LOC100793227 Prohibitin, Glycine max [I1LUJ6]

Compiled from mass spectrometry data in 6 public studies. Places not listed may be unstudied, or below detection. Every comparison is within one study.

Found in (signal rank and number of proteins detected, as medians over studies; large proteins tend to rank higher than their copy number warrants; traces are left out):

- radicle: rank 380 of 3100 (1 study)
- alternative protein food: rank 690 of 4300 (1 study)
- root: rank 810 of 5500 (1 study)
- leaf: rank 1200 of 4500 (2 studies, 740 to 1600)
- tofu: rank 730 of 1300 (1 study)

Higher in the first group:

- flooding (2 days) vs non-flooded, in wild type [roots including hypocotyl of 4-day-old soybean seedlings, cultivar Enrei]: 2.1x (n=3)